Stool metabolites of Bangladeshi infants at 2 months compared with birth (HILIC positive-mode LC-MS)

Stool from infants in a community cohort in peri-urban Dhaka was compared between the first days of life and 2 months of age. Early stool is mostly meconium formed in the fetal gut, whereas by 2 months most infants are milk-fed and carry a young bacterial community. Polar metabolites were measured by hydrophilic-interaction LC-MS in positive ion mode.

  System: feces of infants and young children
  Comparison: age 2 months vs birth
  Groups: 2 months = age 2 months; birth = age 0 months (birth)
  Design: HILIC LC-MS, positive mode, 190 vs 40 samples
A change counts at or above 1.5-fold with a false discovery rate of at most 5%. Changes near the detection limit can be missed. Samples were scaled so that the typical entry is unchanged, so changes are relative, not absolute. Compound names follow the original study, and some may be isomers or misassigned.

Of 390 compounds tested, 112 were higher and 77 lower in “2 months” than in “birth”.

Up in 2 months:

| compound | fold | same direction in |
| --- | --- | --- |
| CAR 18:2 | 38× | 189/190 |
| Histidinol | 23× | 189/190 |
| CAR 18:1 | 23× | 189/190 |
| Galactose | 10× | 179/190 |
| S-Adenosylmethionine | 9.2× | 160/181 |
| Lys-Gln | 8.9× | 189/190 |
| CAR 18:0;OH | 8.1× | 167/186 |
| Isoleucyl-Alanine | 7.4× | 190/190 |
| Gln-Gln | 7.4× | 68/72 |
| Phe-Tyr | 7.3× | 117/141 |
| Glu-Leu | 6.7× | 190/190 |
| Ala-Arg or Arg-Ala | 6.6× | 180/190 |
| Ala-Ala | 6.4× | 182/190 |
| Glutaminyl-isoleucine | 6× | 185/189 |
| Bilirubin | 5.9× | 187/190 |
| Alanyl-lysine or Lysyl-alanine | 5.8× | 189/190 |
| Arg-Thr | 5.7× | 173/184 |
| CAR 18:1;O | 5.7× | 184/190 |
| Ala-Thr | 5.6× | 181/190 |
| Thiamine | 5.4× | 174/190 |
| Ser-Thr | 5.1× | 164/179 |
| Tyr-Leu | 4.9× | 150/189 |
| 5-Methylcytosine | 4.7× | 171/189 |
| Cytidine | 4.5× | 180/190 |
| Deoxyadenosine | 4.5× | 157/190 |
| Tyr-Tyr | 4.3× | 119/158 |
| Lys-Leu | 4.2× | 184/190 |
| CAR 14:0;OH | 4.1× | 162/187 |
| Arg-Ser | 4.1× | 156/187 |
| CAR 14:2 | 3.9× | 163/187 |
| 5'-Methylthioadenosine | 3.9× | 159/186 |
| Thr-Asp | 3.9× | 114/145 |
| Glutamyl-Alanine | 3.9× | 167/186 |
| Maltose | 3.8× | 75/104 |
| Threonine | 3.8× | 129/168 |
| CAR 14:0 | 3.7× | 184/190 |
| Alanyl-phenylalanine or Phenylalanyl-alanine | 3.6× | 178/189 |
| Tyrosyl-Valine | 3.6× | 144/184 |
| Glutaminyl-alanine or Alanyl-glutamine | 3.5× | 153/180 |
| Ile-Ile | 3.4× | 159/190 |
| CAR 18:0 | 3.3× | 183/190 |
| Ile-Thr | 3.3× | 159/186 |
| Deoxycytidine | 3.3× | 169/189 |
| Arg-Leu | 3.3× | 171/189 |
| CAR 16:0 | 3.2× | 187/190 |
| N-Acetylglutamic acid | 3.2× | 169/190 |
| Tryptophyl-Leucine | 3.2× | 139/181 |
| Asn-Ile | 3.1× | 173/188 |
| Asparaginyl-Lysine | 3.1× | 165/185 |
| Thr-Thr | 3.1× | 126/164 |
| Thymidine | 3× | 181/190 |
| Cytosine | 2.9× | 157/190 |
| Biliverdin | 2.9× | 178/190 |
| Valyl-Methionine | 2.9× | 117/148 |
| Hippuric acid | 2.9× | 144/190 |
| Dipeptide | 2.8× | 185/190 |
| Met-Leu | 2.7× | 99/132 |
| Methionyl-Valine | 2.7× | 117/159 |
| Guanine | 2.6× | 150/190 |
| Cyclomethyltryptophan | 2.6× | 129/170 |
| Xanthopterin | 2.6× | 152/189 |
| Tyr-Pro | 2.6× | 181/190 |
| Phe-Leu | 2.6× | 136/187 |
| CAR 2:0 | 2.4× | 137/188 |
| Nicotinic acid | 2.4× | 159/190 |
| Ser-Lys | 2.4× | 168/185 |
| 4-Hydroxyhippuric acid | 2.3× | 156/185 |
| N-Acetylmethionine | 2.3× | 170/187 |
| Proline | 2.3× | 156/190 |
| CAR 16:0;O | 2.3× | 168/190 |
| Ser-Ser | 2.2× | 140/179 |
| Alanine | 2.2× | 162/190 |
| Myristoleic acid | 2.2× | 154/190 |
| N6,N6-Dimethyllysine | 2.2× | 174/190 |
| Isoleucine | 2.1× | 150/190 |
| Xanthine | 2.1× | 164/190 |
| N-Acetylalanine | 2.1× | 182/190 |
| N-Acetyltryptophan | 2.1× | 136/190 |
| Val-Ile | 2.1× | 139/190 |
| N-Acetylglutamine | 2.1× | 150/189 |
| Methionine | 2.1× | 151/189 |
| Ala-His | 2× | 160/188 |
| Ser-Val | 2× | 167/188 |
| CAR 12:0 | 2× | 174/188 |
| Phenylacetylglycine | 2× | 136/189 |
| Glycine | 2× | 153/190 |
| His-Val | 2× | 176/189 |
| 5-Methylcytidine | 1.9× | 160/190 |
| N6-Methyllysine | 1.9× | 161/190 |
| His-Leu | 1.9× | 126/174 |
| Arg-Val | 1.8× | 149/189 |
| Arginine | 1.8× | 135/190 |
| 7-Methylguanine | 1.8× | 151/190 |
| Histidyl-Alanine | 1.8× | 142/169 |
| Pterin | 1.8× | 153/180 |
| Threonyl-Proline | 1.8× | 145/190 |
| Taurine | 1.7× | 157/190 |
| Thr-Gly | 1.7× | 186/190 |
| Gly-Arg | 1.7× | 159/190 |
| 4-Aminohippuric acid | 1.7× | 137/190 |
| N-Acetylornithine | 1.7× | 135/190 |
| Ile-Pro | 1.6× | 144/190 |
| CAR 12:1 | 1.6× | 148/185 |
| N1,N12-Diacetylspermine | 1.6× | 143/190 |
| N-Acetylaspartic acid | 1.6× | 153/188 |
| Trimethylbenzene | 1.5× | 149/190 |
| CAR 12:0;O | 1.5× | 147/174 |
| N-Myristoylglycine | 1.5× | 139/190 |
| Arginyl-proline | 1.5× | 133/190 |
| CAR 14:1 | 1.5× | 165/189 |
| CAR 10:0;OH | 1.5× | 121/162 |
| Glutamic acid | 1.5× | 147/190 |

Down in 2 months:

| molecule | fold | same direction in |
| --- | --- | --- |
| Stercobilin | 82× | 55/57 |
| CAR DC5:0 | 39× | 174/174 |
| C-Glycosyltryptophan | 38× | 181/181 |
| Solanidine | 36× | 65/71 |
| Glycodeoxycholic acid | 30× | 169/178 |
| SM 18:1;O2/16:1 | 27× | 82/84 |
| Glycocholic acid | 26× | 39/42 |
| CAR 6:0;DC | 22× | 183/183 |
| N-Eicosanoyl ethanolamine | 22× | 154/154 |
| N-Acetylcysteine | 22× | 123/127 |
| Guanosine | 18× | 124/136 |
| Piperine | 16× | 37/40 |
| SPB 22:1;O2 | 15× | 189/189 |
| LPE 20:4 | 14× | 38/42 |
| Inosine | 13× | 85/90 |
| PC 31:0 | 13× | 146/155 |
| 5-Hydroxylysine | 11× | 174/174 |
| Phenylacetylglutamine | 11× | 188/190 |
| Ranitidine | 11× | 36/49 |
| CAR DC3:0(2Me) | 9.7× | 176/177 |
| Cer 17:1;O2/20:0 | 8× | 181/184 |
| PC 32:0 | 7.3× | 179/185 |
| Cer 18:1;O2/17:0 | 7.3× | 188/190 |
| Caffeine | 7.2× | 188/190 |
| Neopterin | 7× | 190/190 |
| Sphingosine 20:1;O2 | 6.9× | 189/190 |
| 3,4-Dimethoxybenzaldehyde | 6.7× | 160/172 |
| Metronidazole | 6.6× | 161/179 |
| 1,7-Dimethyluric acid | 6.3× | 80/108 |
| Salsolinol | 6.1× | 137/167 |
| Proline betaine | 6.1× | 182/190 |
| Palmitoylethanolamide | 5.8× | 183/190 |
| LPC 14:0 | 5.7× | 136/153 |
| Deoxycortisol | 5.3× | 63/72 |
| PC 34:3 | 5.3× | 157/173 |
| Hydroxymetronidazole | 5.3× | 134/169 |
| Cer 18:2;O2/16:0 | 5.2× | 188/190 |
| Ribothymidine | 5× | 58/69 |
| 1-Methylnicotinamide | 4.7× | 96/120 |
| Lauryldiethanolamine | 4.7× | 152/190 |
| Tryptamine | 4.6× | 148/183 |
| LPE 18:2 | 4.5× | 57/81 |
| Oleoyl ethanolamide | 4.4× | 175/190 |
| LPC O-16:1 | 4.4× | 149/169 |
| N-Methylproline | 4.3× | 183/190 |
| LPC 20:4 | 4.1× | 102/139 |
| LPC 16:1 | 3.9× | 121/143 |
| 7-Methyladenine | 3.9× | 140/156 |
| Palmitoleoyl ethanolamide | 3.9× | 184/190 |
| PC 30:0 | 3.9× | 160/177 |
| Serotonin | 3.9× | 88/123 |
| Pro-Pro | 3.8× | 156/190 |
| LPC 19:0 | 3.7× | 102/125 |
| Dihydroxyquinoline | 3.6× | 135/175 |
| Hemin | 3.6× | 160/176 |
| SM 17:1;O2/16:0 | 3.5× | 50/66 |
| Xanthosine | 3.5× | 148/188 |
| CAR 5:1 | 3.4× | 152/163 |
| Sphinganine | 3.4× | 182/190 |
| trans-3-Hydroxycotinine | 3.3× | 72/102 |
| 5-Hydroxymethyl-4-methyluracil | 3.3× | 165/187 |
| SM 18:1;O2/14:0 | 3.2× | 128/157 |
| LPC 18:3 | 3.1× | 128/175 |
| CAR 9:0 | 3.1× | 155/181 |
| Dimethylethanolamine | 3× | 169/190 |
| Acisoga | 2.9× | 178/190 |
| Dihydrocholesterol | 2.9× | 122/159 |
| Sphingosine | 2.9× | 181/190 |
| Glu-Lys | 2.8× | 179/188 |
| Ectoine | 2.8× | 162/187 |
| PC O-32:1 | 2.8× | 119/158 |
| Anthranilic acid | 2.8× | 149/188 |
| 2'-O-Methylguanosine | 2.8× | 172/188 |
| SPB 20:0;O2 | 2.8× | 187/190 |
| Glycyl-proline | 2.8× | 168/190 |
| Cer 18:1;O2/16:0 | 2.7× | 179/190 |
| N-Acetylhistidine | 2.7× | 164/190 |

Long-chain acylcarnitines (CAR 18:2, CAR 18:1) and many dipeptides are higher at 2 months. Glycine-conjugated bile acids, stercobilin, C-glycosyltryptophan and compounds of maternal diet or medication such as caffeine, piperine and metronidazole are lower. Much of the contrast reflects meconium versus milk-fed stool, not only bacterial change.